## CDC42 (Cell division control protein 42), Saccharomyces cerevisiae

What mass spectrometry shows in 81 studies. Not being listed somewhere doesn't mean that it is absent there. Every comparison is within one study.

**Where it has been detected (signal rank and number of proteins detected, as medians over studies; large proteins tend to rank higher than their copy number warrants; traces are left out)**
- cultured cells	no. 1100 of 3200 (67 studies, middle half 810 to 1400)
- meiotic cells	no. 1200 of 2600 (1 study)
- colonies	no. 1300 of 2500 (1 study)

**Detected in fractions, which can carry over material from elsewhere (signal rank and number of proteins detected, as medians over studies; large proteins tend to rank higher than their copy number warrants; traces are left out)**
- cultured cells, vacuolar membrane	no. 110 of 2600 (1 study)
- cultured cells, 6,000 g pellet	no. 230 of 4000 (1 study)
- cultured cells, 12,000 g pellet	no. 280 of 3600 (1 study)
- cultured cells, 1,000 g pellet	no. 360 of 3900 (1 study)
- cultured cells, 3,000 g pellet	no. 370 of 3900 (1 study)
- cultured cells, nucleus	no. 400 of 3300 (1 study)
- cultured cells, vacuoles	no. 330 of 2000 (2 studies, 230 to 440)
- cultured cells, mitochondria	no. 410 of 2900 (4 studies, 210 to 820)
- cultured cells, 24,000 g pellet	no. 480 of 3400 (1 study)
- cultured cells, insoluble fraction	no. 810 of 3000 (2 studies, 690 to 940)

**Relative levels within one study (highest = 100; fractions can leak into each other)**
- fractions of cultured cells: ER membranes, Rtn1 immunoisolation 100, carbonate-washed membranes 72, crude membranes 39, whole 21
- fractions of cultured cells: 100 kDa filter retentate 100, 30 kDa filter retentate 13
- fractions of cultured cells: 6,000 g pellet 100, 3,000 g pellet 79, 1,000 g pellet 75, 12,000 g pellet 68, down to cytosol 3

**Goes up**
- PAN3 deletion vs wild type [Saccharomyces cerevisiae cells]: 2.1x (n=4)

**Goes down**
- 37 °C for 60 min vs 25 °C, Hsf1-depleted Msn2/4-deleted cells [Saccharomyces cerevisiae cells]: 1.7x (n=3)

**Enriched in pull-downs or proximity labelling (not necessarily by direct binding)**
- Mcm4-GFP pull-down vs untagged control, both with MMS [GFP-trap pull-downs from Saccharomyces cerevisiae W303 cells]: quantified only in Mcm4-GFP, MMS (n=3)
- Phb2-FLAG pull-down vs untagged wild-type control, LDS elution [anti-FLAG pull-downs from lysed mitochondria of Saccharomyces cerevisiae]: 3.8x (n=3)

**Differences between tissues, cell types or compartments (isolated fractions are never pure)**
- Elo3-isolated ER membranes vs whole cell lysate [Saccharomyces cerevisiae cells expressing Elo3 bait grown in SCD complete medium]: 3.9x higher (n=3)
- Rtn1-isolated ER membranes vs whole cell lysate [Saccharomyces cerevisiae cells expressing Rtn1 bait grown in SCD complete medium]: 3.9x higher (n=3)